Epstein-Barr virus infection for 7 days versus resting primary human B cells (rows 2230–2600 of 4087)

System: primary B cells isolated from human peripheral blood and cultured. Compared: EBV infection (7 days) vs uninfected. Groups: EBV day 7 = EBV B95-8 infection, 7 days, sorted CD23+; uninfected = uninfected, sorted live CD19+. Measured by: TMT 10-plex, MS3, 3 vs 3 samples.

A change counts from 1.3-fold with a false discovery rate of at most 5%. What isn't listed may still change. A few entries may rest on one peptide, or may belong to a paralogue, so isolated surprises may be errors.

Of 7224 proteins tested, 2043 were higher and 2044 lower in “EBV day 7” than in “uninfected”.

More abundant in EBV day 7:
Symbol	Protein	Factor	Consistent replicates	q
SLFN5	Schlafen family member 5	1.8-fold	3/3	0.001
GALNT6	Polypeptide N-acetylgalactosaminyltransferase 6	1.8-fold	3/3	0.01
DNAJA1	DnaJ homolog subfamily A member 1	1.8-fold	3/3	0.0004
TRIM25	E3 ubiquitin/ISG15 ligase TRIM25	1.8-fold	3/3	0.0003
GRWD1	Glutamate-rich WD repeat-containing protein 1	1.8-fold	3/3	0.002
PELO	Protein pelota homolog	1.8-fold	3/3	0.001
PRRC2B	Protein PRRC2B	1.8-fold	3/3	0.002
MRPS34	Small ribosomal subunit protein mS34	1.8-fold	3/3	0.001
UBAC1	Ubiquitin-associated domain-containing protein 1	1.8-fold	2/2	0.02
HSP90B1	Endoplasmin	1.8-fold	3/3	0.0005
MGAT2	Alpha-1,6-mannosyl-glycoprotein 2-beta-N-acetylglucosaminyltransferase	1.8-fold	3/3	0.02
IARS1	Isoleucine--tRNA ligase, cytoplasmic	1.8-fold	3/3	0.0003
MFSD6	Major facilitator superfamily domain-containing protein 6	1.8-fold	3/3	0.003
AGTPBP1	Cytosolic carboxypeptidase 1	1.8-fold	3/3	0.006
NOB1	RNA-binding protein NOB1	1.8-fold	3/3	0.004
MKLN1	Muskelin	1.8-fold	3/3	0.01
DNAJB4	DnaJ homolog subfamily B member 4	1.8-fold	3/3	0.008
SAP30	Histone deacetylase complex subunit SAP30	1.8-fold	3/3	0.006
TARBP2	RISC-loading complex subunit TARBP2	1.8-fold	3/3	0.001
C1GALT1	Glycoprotein-N-acetylgalactosamine 3-beta-galactosyltransferase 1	1.8-fold	3/3	0.003
SENP5	Sentrin-specific protease 5	1.8-fold	3/3	0.04
OTUD6B	Deubiquitinase OTUD6B	1.8-fold	3/3	0.004
DICER1	Endoribonuclease Dicer	1.8-fold	3/3	0.0004
NOP16	Nucleolar protein 16	1.8-fold	3/3	0.0004
TXLNG	Gamma-taxilin	1.8-fold	3/3	0.001
NIP7	60S ribosome subunit biogenesis protein NIP7 homolog	1.8-fold	3/3	0.005
STX17	Syntaxin-17	1.8-fold	3/3	0.001
EMC8	ER membrane protein complex subunit 8	1.8-fold	3/3	0.003
KCTD5	BTB/POZ domain-containing protein KCTD5	1.8-fold	3/3	0.006
GABARAPL2	Gamma-aminobutyric acid receptor-associated protein-like 2	1.8-fold	3/3	0.01
REV3L	DNA polymerase zeta catalytic subunit	1.8-fold	2/2	0.04
NOL8	Nucleolar protein 8	1.8-fold	3/3	0.0003
MBD3	Methyl-CpG-binding domain protein 3	1.8-fold	3/3	0.006
DESI2	Deubiquitinase DESI2	1.8-fold	2/2	0.04
SPTY2D1	Protein SPT2 homolog	1.8-fold	3/3	0.0007
SRP19	Signal recognition particle 19 kDa protein	1.8-fold	3/3	0.001
HSPA9	Stress-70 protein, mitochondrial	1.8-fold	3/3	0.0003
HSBP1	Heat shock factor-binding protein 1	1.8-fold	3/3	0.02
TUBA1B	Tubulin alpha-1B chain	1.8-fold	3/3	0.0003
RAB34	Ras-related protein Rab-34	1.8-fold	3/3	0.02
TEFM	Transcription elongation factor, mitochondrial	1.8-fold	3/3	0.008
SERBP1	SERPINE1 mRNA-binding protein 1	1.8-fold	3/3	0.0003
PDLIM7	PDZ and LIM domain protein 7	1.8-fold	3/3	0.007
BAG4	BAG family molecular chaperone regulator 4	1.8-fold	2/2	0.02
SEC63	Translocation protein SEC63 homolog	1.8-fold	3/3	0.0004
RNASET2	Ribonuclease T2	1.8-fold	3/3	0.009
HYOU1	Hypoxia up-regulated protein 1	1.8-fold	3/3	0.0004
G3BP2	Ras GTPase-activating protein-binding protein 2	1.8-fold	3/3	0.0008
CSDE1	Cold shock domain-containing protein E1	1.8-fold	3/3	0.002
MSH2	DNA mismatch repair protein Msh2	1.8-fold	3/3	0.0002
SLC7A6	Y+L amino acid transporter 2	1.8-fold	3/3	0.02
CHMP5	Charged multivesicular body protein 5	1.8-fold	3/3	0.0008
SRPRA	Signal recognition particle receptor subunit alpha	1.8-fold	3/3	0.0003
ASCC1	Activating signal cointegrator 1 complex subunit 1	1.8-fold	3/3	0.007
WDR77	Methylosome protein WDR77	1.8-fold	3/3	0.008
SLC4A7	Sodium bicarbonate cotransporter 3	1.8-fold	3/3	0.008
AIMP1	Aminoacyl tRNA synthase complex-interacting multifunctional protein 1	1.8-fold	3/3	0.0006
MRPS28	Small ribosomal subunit protein bS1m	1.8-fold	3/3	0.001
TRAF4	TNF receptor-associated factor 4	1.8-fold	3/3	0.01
IMPDH1	Inosine-5'-monophosphate dehydrogenase 1	1.8-fold	3/3	0.0004
HSPA13	Heat shock 70 kDa protein 13	1.8-fold	3/3	0.003
RILPL2	RILP-like protein 2	1.8-fold	3/3	0.004
ATRAID	All-trans retinoic acid-induced differentiation factor	1.8-fold	3/3	0.01
SMARCAD1	SWI/SNF-related matrix-associated actin-dependent regulator of chromatin subfamily A containing DEAD/H box 1	1.8-fold	3/3	0.0007
KIAA0319L	Dyslexia-associated protein KIAA0319-like protein	1.8-fold	3/3	0.009
RPL36	Large ribosomal subunit protein eL36	1.8-fold	3/3	0.002
IFIH1	Interferon-induced helicase C domain-containing protein 1	1.8-fold	3/3	0.0009
RRP1B	Ribosomal RNA processing protein 1 homolog B	1.8-fold	3/3	0.001
KATNBL1	KATNB1-like protein 1	1.8-fold	2/2	0.05
TIMM44	Mitochondrial import inner membrane translocase subunit TIM44	1.8-fold	3/3	0.0008
MRPS15	Small ribosomal subunit protein uS15m	1.8-fold	3/3	0.0007
SHMT2	Serine hydroxymethyltransferase, mitochondrial	1.8-fold	3/3	0.0004
ETV6	Transcription factor ETV6	1.8-fold	3/3	0.004
PPID	Peptidyl-prolyl cis-trans isomerase D	1.8-fold	3/3	0.004
BAZ1A	Bromodomain adjacent to zinc finger domain protein 1A	1.8-fold	3/3	0.0003
PPP2R3B	Serine/threonine-protein phosphatase 2A regulatory subunit B'' subunit beta	1.8-fold	3/3	0.02
ZPR1	Zinc finger protein ZPR1	1.8-fold	3/3	0.001
NCDN	Neurochondrin	1.8-fold	3/3	0.003
RPL12	Large ribosomal subunit protein uL11	1.8-fold	3/3	0.007
RPL19	Large ribosomal subunit protein eL19	1.8-fold	3/3	0.0003
CDK5RAP1	Mitochondrial tRNA methylthiotransferase CDK5RAP1	1.8-fold	3/3	0.003
EPB41L5	Band 4.1-like protein 5	1.8-fold	3/3	0.007
QARS1	Glutamine--tRNA ligase	1.8-fold	3/3	0.0004
RAC1	Ras-related C3 botulinum toxin substrate 1	1.8-fold	3/3	0.004
MAD2L2	Mitotic spindle assembly checkpoint protein MAD2B	1.8-fold	3/3	0.002
MRPS31	Small ribosomal subunit protein mS31	1.8-fold	3/3	0.003
FAM118B	Protein FAM118B	1.8-fold	2/2	0.03
COQ3	Ubiquinone biosynthesis O-methyltransferase, mitochondrial	1.8-fold	3/3	0.0009
TRMT10C	tRNA methyltransferase 10 homolog C	1.8-fold	3/3	0.0007
GIGYF2	GRB10-interacting GYF protein 2	1.8-fold	3/3	0.001
METTL13	eEF1A lysine and N-terminal methyltransferase	1.8-fold	3/3	0.001
MRPL53	Large ribosomal subunit protein mL53	1.8-fold	3/3	0.002
CSE1L	Exportin-2	1.8-fold	3/3	0.0003
NSD1	Histone-lysine N-methyltransferase, H3 lysine-36 specific	1.8-fold	3/3	0.0005
NOP14	Nucleolar protein 14	1.8-fold	3/3	0.0003
ARHGAP18	Rho GTPase-activating protein 18	1.8-fold	3/3	0.0008
RFC5	Replication factor C subunit 5	1.8-fold	3/3	0.002
OPTN	Optineurin	1.8-fold	3/3	0.0005
SRP54	Signal recognition particle subunit SRP54	1.8-fold	3/3	0.0003
CCDC47	PAT complex subunit CCDC47	1.8-fold	3/3	0.0004
TPP2	Tripeptidyl-peptidase 2	1.8-fold	3/3	0.0003
GTPBP10	GTP-binding protein 10	1.8-fold	3/3	0.004
TSFM	Elongation factor Ts, mitochondrial	1.8-fold	3/3	0.001
IRAK3	Interleukin-1 receptor-associated kinase 3	1.8-fold	3/3	0.02
AP1S1	AP-1 complex subunit sigma-1A	1.8-fold	3/3	0.006
N4BP1	NEDD4-binding protein 1	1.8-fold	3/3	0.0008
RPL26L1	Ribosomal protein uL24-like	1.8-fold	3/3	0.004
NKRF	NF-kappa-B-repressing factor	1.8-fold	3/3	0.0007
PATL1	Protein PAT1 homolog 1	1.8-fold	3/3	0.003
RIOK1	Serine/threonine-protein kinase RIO1	1.8-fold	3/3	0.004
MRPS12	Small ribosomal subunit protein uS12m	1.7-fold	3/3	0.002
ALG13	UDP-N-acetylglucosamine transferase subunit ALG13	1.7-fold	3/3	0.005
MRPS16	Small ribosomal subunit protein bS16m	1.7-fold	3/3	0.006
UBE2G2	Ubiquitin-conjugating enzyme E2 G2	1.7-fold	3/3	0.003
AIMP2	Aminoacyl tRNA synthase complex-interacting multifunctional protein 2	1.7-fold	3/3	0.001
MRPL10	Large ribosomal subunit protein uL10m	1.7-fold	3/3	0.003
TRDMT1	tRNA (cytosine(38)-C(5))-methyltransferase	1.7-fold	3/3	0.02
IDE	Insulin-degrading enzyme	1.7-fold	3/3	0.0007
NF1	Neurofibromin	1.7-fold	3/3	0.003
OSBPL3	Oxysterol-binding protein-related protein 3	1.7-fold	3/3	0.001
RPS15A	Small ribosomal subunit protein uS8	1.7-fold	3/3	0.0007
ATL2	Atlastin-2	1.7-fold	3/3	0.002
SPOUT1	28S rRNA (uridine-N(3))-methyltransferase	1.7-fold	3/3	0.001
MLKL	Mixed lineage kinase domain-like protein	1.7-fold	3/3	0.005
ARRB1	Beta-arrestin-1	1.7-fold	3/3	0.03
PLCG1	1-phosphatidylinositol 4,5-bisphosphate phosphodiesterase gamma-1	1.7-fold	3/3	0.001
PARP8	Protein mono-ADP-ribosyltransferase PARP8	1.7-fold	3/3	0.04
GPI	Glucose-6-phosphate isomerase	1.7-fold	3/3	0.0003
POLD4	DNA polymerase delta subunit 4	1.7-fold	3/3	0.04
RPL13	Large ribosomal subunit protein eL13	1.7-fold	3/3	0.0004
TIMMDC1	Complex I assembly factor TIMMDC1, mitochondrial	1.7-fold	3/3	0.02
SEMA7A	Semaphorin-7A	1.7-fold	3/3	0.006
AKAP1	A-kinase anchor protein 1, mitochondrial	1.7-fold	3/3	0.004
NDUFAF7	Protein arginine methyltransferase NDUFAF7, mitochondrial	1.7-fold	3/3	0.002
DNAJC2	DnaJ homolog subfamily C member 2	1.7-fold	3/3	0.001
FER	Tyrosine-protein kinase Fer	1.7-fold	3/3	0.008
PSTPIP2	Proline-serine-threonine phosphatase-interacting protein 2	1.7-fold	3/3	0.009
TRMU	Mitochondrial tRNA-specific 2-thiouridylase 1	1.7-fold	3/3	0.02
ATG7	Ubiquitin-like modifier-activating enzyme ATG7	1.7-fold	3/3	0.002
GOLM2	Protein GOLM2	1.7-fold	3/3	0.003
EIF2S2	Eukaryotic translation initiation factor 2 subunit 2	1.7-fold	3/3	0.0004
ARFIP2	Arfaptin-2	1.7-fold	3/3	0.004
SLC25A22	Mitochondrial glutamate carrier 1	1.7-fold	3/3	0.005
SLC44A1	Choline transporter-like protein 1	1.7-fold	3/3	0.02
RRP15	RRP15-like protein	1.7-fold	3/3	0.002
CERS2	Ceramide synthase 2	1.7-fold	3/3	0.005
GOSR1	Golgi SNAP receptor complex member 1	1.7-fold	3/3	0.002
PARP2	Poly [ADP-ribose] polymerase 2	1.7-fold	3/3	0.004
SNX25	Sorting nexin-25	1.7-fold	3/3	0.03
RPS27A	Ubiquitin-ribosomal protein eS31 fusion protein	1.7-fold	3/3	0.001
RPL7	Large ribosomal subunit protein uL30	1.7-fold	3/3	0.0003
UNG	Uracil-DNA glycosylase	1.7-fold	2/2	0.03
ALDOC	Fructose-bisphosphate aldolase C	1.7-fold	3/3	0.002
HAUS8	HAUS augmin-like complex subunit 8	1.7-fold	3/3	0.004
MIPEP	Mitochondrial intermediate peptidase	1.7-fold	3/3	0.001
UBA52	Ubiquitin-ribosomal protein eL40 fusion protein	1.7-fold	3/3	0.007
MRPL12	Large ribosomal subunit protein bL12m	1.7-fold	2/2	0.05
WDR3	WD repeat-containing protein 3	1.7-fold	3/3	0.001
PDCD5	Programmed cell death protein 5	1.7-fold	3/3	0.001
BCCIP	BRCA2 and CDKN1A-interacting protein	1.7-fold	3/3	0.002
PUS10	tRNA pseudouridine synthase Pus10	1.7-fold	3/3	0.04
HAUS1	HAUS augmin-like complex subunit 1	1.7-fold	3/3	0.003
UBAP2L	Ubiquitin-associated protein 2-like	1.7-fold	3/3	0.0006
PRIMPOL	DNA-directed primase/polymerase protein	1.7-fold	2/2	0.02
USP38	Ubiquitin carboxyl-terminal hydrolase 38	1.7-fold	2/2	0.05
PALB2	Partner and localizer of BRCA2	1.7-fold	3/3	0.03
GRSF1	G-rich sequence factor 1	1.7-fold	3/3	0.008
PDLIM1	PDZ and LIM domain protein 1	1.7-fold	3/3	0.002
ZFAND5	AN1-type zinc finger protein 5	1.7-fold	3/3	0.006
POLR1E	DNA-directed RNA polymerase I subunit RPA49	1.7-fold	3/3	0.001
PHF6	PHD finger protein 6	1.7-fold	3/3	0.0005
UGDH	UDP-glucose 6-dehydrogenase	1.7-fold	3/3	0.002
BYSL	Bystin	1.7-fold	3/3	0.0005
IQGAP2	Ras GTPase-activating-like protein IQGAP2	1.7-fold	3/3	0.0003
MEMO1	Protein MEMO1	1.7-fold	3/3	0.002
DDX10	Probable ATP-dependent RNA helicase DDX10	1.7-fold	3/3	0.0006
BRAT1	Integrator complex assembly factor BRAT1	1.7-fold	2/2	0.05
IMP4	U3 small nucleolar ribonucleoprotein protein IMP4	1.7-fold	3/3	0.002
UBR7	Putative E3 ubiquitin-protein ligase UBR7	1.7-fold	3/3	0.0008
RRBP1	Ribosome-binding protein 1	1.7-fold	3/3	0.01
EAF1	ELL-associated factor 1	1.7-fold	3/3	0.009
WDR55	WD repeat-containing protein 55	1.7-fold	3/3	0.004
LIMK2	LIM domain kinase 2	1.7-fold	3/3	0.004
THUMPD2	U6 snRNA (guanine-N(2))-methyltransferase THUMPD2	1.7-fold	3/3	0.005
JMJD6	Bifunctional arginine demethylase and lysyl-hydroxylase JMJD6	1.7-fold	2/2	0.02

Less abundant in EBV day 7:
Gene name	Protein name	Factor	Consistent replicates	q
ACBD7	Acyl-CoA-binding domain-containing protein 7	1.7-fold	2/2	0.03
ZNF317	Zinc finger protein 317	1.7-fold	2/2	0.02
MYH9	Myosin-9	1.7-fold	3/3	0.0002
PDHA1	Pyruvate dehydrogenase E1 component subunit alpha, somatic form, mitochondrial	1.7-fold	3/3	0.001
TWF1	Twinfilin-1	1.7-fold	3/3	0.002
JUND	Transcription factor JunD	1.7-fold	2/2	0.03
TINF2	TERF1-interacting nuclear factor 2	1.7-fold	3/3	0.0007
APRT	Adenine phosphoribosyltransferase	1.7-fold	3/3	0.0007
SPTAN1	Spectrin alpha chain, non-erythrocytic 1	1.7-fold	3/3	0.0003
STAG2	Cohesin subunit SA-2	1.7-fold	3/3	0.0007
ZNF512B	Zinc finger protein 512B	1.7-fold	3/3	0.0004
GSTK1	Glutathione S-transferase kappa 1	1.7-fold	3/3	0.0005
STXBP3	Syntaxin-binding protein 3	1.7-fold	3/3	0.0006
DIABLO	Diablo IAP-binding mitochondrial protein	1.7-fold	3/3	0.0004
CUL5	Cullin-5	1.7-fold	3/3	0.0007
FAM133A	Protein FAM133A	1.7-fold	3/3	0.01
SH3GLB1	Endophilin-B1	1.7-fold	3/3	0.0005
PNKP	Bifunctional polynucleotide phosphatase/kinase	1.7-fold	3/3	0.0009
EEFSEC	Selenocysteine-specific elongation factor	1.7-fold	3/3	0.002
SPTBN1	Spectrin beta chain, non-erythrocytic 1	1.7-fold	3/3	0.0005
PLEKHM1	Pleckstrin homology domain-containing family M member 1	1.7-fold	2/2	0.02
HCFC1	Host cell factor 1	1.7-fold	3/3	0.0003
TAF5	Transcription initiation factor TFIID subunit 5	1.7-fold	3/3	0.003
FLOT2	Flotillin-2	1.7-fold	3/3	0.0009
DEAF1	Deformed epidermal autoregulatory factor 1 homolog	1.7-fold	3/3	0.009
UGGT1	UDP-glucose:glycoprotein glucosyltransferase 1	1.7-fold	3/3	0.0003
PGRMC2	Membrane-associated progesterone receptor component 2	1.7-fold	2/2	0.02
PDHB	Pyruvate dehydrogenase E1 component subunit beta, mitochondrial	1.7-fold	3/3	0.003
CTTN	Src substrate cortactin	1.7-fold	3/3	0.02
PML	Protein PML	1.7-fold	3/3	0.0009
NDUFA13	NADH dehydrogenase [ubiquinone] 1 alpha subcomplex subunit 13	1.7-fold	3/3	0.002
THNSL1	Threonine synthase-like 1	1.7-fold	3/3	0.001
CZIB	CXXC motif containing zinc binding protein	1.7-fold	3/3	0.0008
MTMR6	Phosphatidylinositol-3,5-bisphosphate 3-phosphatase MTMR6	1.7-fold	3/3	0.002
BNIP3L	BCL2/adenovirus E1B 19 kDa protein-interacting protein 3-like	1.7-fold	3/3	0.02
HEATR5B	HEAT repeat-containing protein 5B	1.7-fold	3/3	0.0005
TOP2B	DNA topoisomerase 2-beta	1.7-fold	3/3	0.0004
CYB5R3	NADH-cytochrome b5 reductase 3	1.7-fold	2/2	0.02
ZNF362	Zinc finger protein 362	1.7-fold	3/3	0.007
GDPGP1	GDP-D-glucose phosphorylase 1	1.7-fold	3/3	0.01
THAP4	Peroxynitrite isomerase THAP4	1.7-fold	3/3	0.005
SH3GLB2	Endophilin-B2	1.7-fold	3/3	0.0008
CAPN7	Calpain-7	1.7-fold	3/3	0.0006
METTL21A	Protein N-lysine methyltransferase METTL21A	1.7-fold	3/3	0.005
XPC	DNA repair protein complementing XP-C cells	1.7-fold	3/3	0.0005
PFKL	ATP-dependent 6-phosphofructokinase, liver type	1.7-fold	3/3	0.001
BCS1L	Mitochondrial chaperone BCS1	1.7-fold	3/3	0.005
CHTOP	Chromatin target of PRMT1 protein	1.7-fold	3/3	0.001
VTI1B	Vesicle transport through interaction with t-SNAREs homolog 1B	1.7-fold	3/3	0.002
ZNF48	Zinc finger protein 48	1.7-fold	3/3	0.002
TBC1D24	TBC1 domain family member 24	1.7-fold	3/3	0.004
ATG14	Beclin 1-associated autophagy-related key regulator	1.7-fold	3/3	0.005
EP300	Histone acetyltransferase p300	1.7-fold	3/3	0.001
RBBP5	Retinoblastoma-binding protein 5	1.7-fold	3/3	0.001
MSRA	Mitochondrial peptide methionine sulfoxide reductase	1.7-fold	3/3	0.001
IRF2	Interferon regulatory factor 2	1.7-fold	3/3	0.003
CTBP2	C-terminal-binding protein 2	1.7-fold	3/3	0.002
XPO7	Exportin-7	1.7-fold	3/3	0.001
EXOG	Nuclease EXOG, mitochondrial	1.7-fold	3/3	0.01
TBC1D31	TBC1 domain family member 31	1.7-fold	3/3	0.0006
TRPT1	tRNA 2'-phosphotransferase 1	1.7-fold	2/2	0.04
TBC1D9	TBC1 domain family member 9	1.7-fold	3/3	0.05
ING3	Inhibitor of growth protein 3	1.7-fold	3/3	0.002
DMAP1	DNA methyltransferase 1-associated protein 1	1.7-fold	3/3	0.0004
FAHD1	Oxaloacetate tautomerase FAHD1, mitochondrial	1.7-fold	3/3	0.009
VPS35L	VPS35 endosomal protein-sorting factor-like	1.7-fold	3/3	0.0008
SEPTIN6	Septin-6	1.7-fold	3/3	0.006
FNIP1	Folliculin-interacting protein 1	1.7-fold	3/3	0.0008
UBQLN1	Ubiquilin-1	1.7-fold	2/2	0.04
TRRAP	Transformation/transcription domain-associated protein	1.7-fold	3/3	0.0004
MIF	Macrophage migration inhibitory factor	1.7-fold	3/3	0.01
KANSL1	KAT8 regulatory NSL complex subunit 1	1.7-fold	3/3	0.005
ACYP1	Acylphosphatase-1	1.7-fold	3/3	0.002
CXXC1	CXXC-type zinc finger protein 1	1.7-fold	3/3	0.001
PRXL2B	Prostamide/prostaglandin F synthase	1.7-fold	3/3	0.01
SARS2	Serine--tRNA ligase, mitochondrial	1.7-fold	3/3	0.005
GRHPR	Glyoxylate reductase/hydroxypyruvate reductase	1.7-fold	3/3	0.0005
KDM6B	Lysine-specific demethylase 6B	1.7-fold	3/3	0.01
ANXA5	Annexin A5	1.7-fold	3/3	0.0004
MTMR3	Phosphatidylinositol-3,5-bisphosphate 3-phosphatase MTMR3	1.7-fold	3/3	0.007
ARIH1	E3 ubiquitin-protein ligase ARIH1	1.7-fold	3/3	0.002
ACTR3	Actin-related protein 3	1.7-fold	3/3	0.0009
FIS1	Mitochondrial fission 1 protein	1.7-fold	3/3	0.01
POLR2M	DNA-directed RNA polymerase II subunit GRINL1A	1.7-fold	3/3	0.001
HPS4	BLOC-3 complex member HPS4	1.7-fold	3/3	0.008
NECAP2	Adaptin ear-binding coat-associated protein 2	1.7-fold	3/3	0.0009
TAF13	Transcription initiation factor TFIID subunit 13	1.7-fold	2/2	0.03
ECE1	Endothelin-converting enzyme 1	1.7-fold	3/3	0.01
FBXL4	F-box/LRR-repeat protein 4	1.7-fold	3/3	0.03
PPP1R12C	Protein phosphatase 1 regulatory subunit 12C	1.7-fold	3/3	0.0008
SLTM	SAFB-like transcription modulator	1.7-fold	3/3	0.0003
GNB1	Guanine nucleotide-binding protein G(I)/G(S)/G(T) subunit beta-1	1.7-fold	3/3	0.002
CAB39	Calcium-binding protein 39	1.7-fold	3/3	0.0007
TAF3	Transcription initiation factor TFIID subunit 3	1.7-fold	3/3	0.002
SEC23A	Protein transport protein Sec23A	1.7-fold	3/3	0.001
HDGF	Hepatoma-derived growth factor	1.7-fold	3/3	0.0003
RSBN1	Lysine-specific demethylase 9	1.7-fold	3/3	0.001
MSL2	E3 ubiquitin-protein ligase MSL2	1.7-fold	3/3	0.003
SCAMP2	Secretory carrier-associated membrane protein 2	1.7-fold	3/3	0.006
FBXO38	F-box only protein 38	1.7-fold	3/3	0.002
PRCC	Proline-rich protein PRCC	1.7-fold	3/3	0.001
ARGLU1	Arginine and glutamate-rich protein 1	1.7-fold	3/3	0.001
DENND2D	DENN domain-containing protein 2D	1.7-fold	3/3	0.01
GPS2	G protein pathway suppressor 2	1.7-fold	3/3	0.003
WASHC2C	WASH complex subunit 2C	1.7-fold	3/3	0.002
CEP350	Centrosome-associated protein 350	1.7-fold	3/3	0.0004
STIM2	Stromal interaction molecule 2	1.7-fold	3/3	0.003
PRCP	Lysosomal Pro-X carboxypeptidase	1.7-fold	3/3	0.002
RSAD1	Radical S-adenosyl methionine domain-containing protein 1, mitochondrial	1.7-fold	3/3	0.02
DEK	Protein DEK	1.7-fold	3/3	0.001
DTD1	D-aminoacyl-tRNA deacylase 1	1.7-fold	3/3	0.001
CS	Citrate synthase, mitochondrial	1.7-fold	3/3	0.0009
PPCS	Phosphopantothenate--cysteine ligase	1.7-fold	3/3	0.01
BCR	Breakpoint cluster region protein	1.7-fold	3/3	0.04
ARPC2	Actin-related protein 2/3 complex subunit 2	1.7-fold	3/3	0.0003
BRD1	Bromodomain-containing protein 1	1.7-fold	3/3	0.002
YY1	Transcriptional repressor protein YY1	1.7-fold	3/3	0.0005
MYL12B	Myosin regulatory light chain 12B	1.7-fold	3/3	0.003
SERPINB9	Serpin B9	1.7-fold	3/3	0.0006
RELA	Transcription factor p65	1.7-fold	3/3	0.001
VAMP4	Vesicle-associated membrane protein 4	1.7-fold	3/3	0.04
SLC25A12	Electrogenic aspartate/glutamate antiporter SLC25A12, mitochondrial	1.7-fold	3/3	0.0008
HSCB	Iron-sulfur cluster co-chaperone protein HscB	1.7-fold	3/3	0.002
FYTTD1	UAP56-interacting factor	1.7-fold	3/3	0.002
BORCS6	BLOC-1-related complex subunit 6	1.7-fold	3/3	0.02
CHMP2B	Charged multivesicular body protein 2b	1.7-fold	3/3	0.001
MRGBP	MRG/MORF4L-binding protein	1.7-fold	3/3	0.003
C2CD5	C2 domain-containing protein 5	1.7-fold	3/3	0.0009
PPWD1	Peptidylprolyl isomerase domain and WD repeat-containing protein 1	1.7-fold	3/3	0.002
PRRC1	Protein PRRC1	1.7-fold	3/3	0.001
GFUS	GDP-L-fucose synthase	1.7-fold	3/3	0.002
KMT5A	N-lysine methyltransferase KMT5A	1.7-fold	3/3	0.003
EDF1	Endothelial differentiation-related factor 1	1.7-fold	3/3	0.001
PRKACA	cAMP-dependent protein kinase catalytic subunit alpha	1.7-fold	3/3	0.009
ABLIM1	Actin-binding LIM protein 1	1.7-fold	3/3	0.002
ZNF845	Zinc finger protein 845	1.7-fold	3/3	0.02
STK4	Serine/threonine-protein kinase 4	1.7-fold	3/3	0.0004
TGFBRAP1	Transforming growth factor-beta receptor-associated protein 1	1.7-fold	3/3	0.001
TMEM11	Transmembrane protein 11, mitochondrial	1.7-fold	3/3	0.002
PCCB	Propionyl-CoA carboxylase beta chain, mitochondrial	1.7-fold	3/3	0.002
AKAP8L	A-kinase anchor protein 8-like	1.7-fold	3/3	0.0006
PI4KA	Phosphatidylinositol 4-kinase alpha	1.7-fold	3/3	0.001
FAM3C	Protein FAM3C	1.7-fold	3/3	0.0009
FLNC	Filamin-C	1.7-fold	3/3	0.004
ARAP1	Arf-GAP with Rho-GAP domain, ANK repeat and PH domain-containing protein 1	1.7-fold	3/3	0.0008
ANKRD13A	Ankyrin repeat domain-containing protein 13A	1.7-fold	3/3	0.002
CD9	CD9 antigen	1.7-fold	3/3	0.04
BOD1L1	Biorientation of chromosomes in cell division protein 1-like 1	1.7-fold	3/3	0.0003
BTK	Tyrosine-protein kinase BTK	1.7-fold	3/3	0.0004
BRD3	Bromodomain-containing protein 3	1.7-fold	3/3	0.001
TBC1D23	TBC1 domain family member 23	1.7-fold	3/3	0.001
MAPK1	Mitogen-activated protein kinase 1	1.7-fold	3/3	0.0005
OGDH	2-oxoglutarate dehydrogenase complex component E1	1.7-fold	3/3	0.001
PLCB2	1-phosphatidylinositol 4,5-bisphosphate phosphodiesterase beta-2	1.7-fold	3/3	0.004
APAF1	Apoptotic protease-activating factor 1	1.7-fold	3/3	0.0005
HDGFL3	Hepatoma-derived growth factor-related protein 3	1.7-fold	3/3	0.005
CNOT6L	CCR4-NOT transcription complex subunit 6-like	1.7-fold	2/2	0.01
POLM	DNA-directed DNA/RNA polymerase mu	1.7-fold	3/3	0.02
SRGAP2	SLIT-ROBO Rho GTPase-activating protein 2	1.7-fold	3/3	0.006
CHCHD6	MICOS complex subunit MIC25	1.7-fold	3/3	0.007
SPTBN2	Spectrin beta chain, non-erythrocytic 2	1.7-fold	3/3	0.001
PANK4	4'-phosphopantetheine phosphatase	1.7-fold	3/3	0.0007
ACOT9	Acyl-coenzyme A thioesterase 9, mitochondrial	1.7-fold	3/3	0.006
DAPP1	Dual adapter for phosphotyrosine and 3-phosphotyrosine and 3-phosphoinositide	1.7-fold	3/3	0.004
PAN2	PAN2-PAN3 deadenylation complex catalytic subunit PAN2	1.7-fold	3/3	0.003
HYCC1	Hyccin	1.7-fold	2/2	0.03
USF2	Upstream stimulatory factor 2	1.7-fold	3/3	0.002
RAPGEF1	Rap guanine nucleotide exchange factor 1	1.6-fold	3/3	0.001
PDXP	Chronophin	1.6-fold	3/3	0.004
CETN2	Centrin-2	1.6-fold	3/3	0.002
UMAD1	UBAP1-MVB12-associated (UMA)-domain containing protein 1	1.6-fold	3/3	0.007
CASP9	Caspase-9	1.6-fold	3/3	0.004
ITGAL	Integrin alpha-L	1.6-fold	3/3	0.0008
PRDX2	Peroxiredoxin-2	1.6-fold	3/3	0.01
SGPL1	Sphingosine-1-phosphate lyase 1	1.6-fold	3/3	0.002
TIMM8A	Mitochondrial import inner membrane translocase subunit Tim8 A	1.6-fold	3/3	0.003
AP1S2	AP-1 complex subunit sigma-2	1.6-fold	3/3	0.006
DBR1	Lariat debranching enzyme	1.6-fold	3/3	0.001
WDSUB1	WD repeat, SAM and U-box domain-containing protein 1	1.6-fold	3/3	0.002
CBR4	3-oxoacyl-[acyl-carrier-protein] reductase	1.6-fold	3/3	0.002
TPM1	Tropomyosin 1 (Alpha), isoform CRA_m	1.6-fold	3/3	0.009
SS18	Protein SSXT	1.6-fold	3/3	0.004
ACO1	Cytoplasmic aconitate hydratase	1.6-fold	3/3	0.0006
PHF20L1	PHD finger protein 20-like protein 1	1.6-fold	3/3	0.001
EVI2A	Protein EVI2A	1.6-fold	3/3	0.006
SMCHD1	Structural maintenance of chromosomes flexible hinge domain-containing protein 1	1.6-fold	3/3	0.0003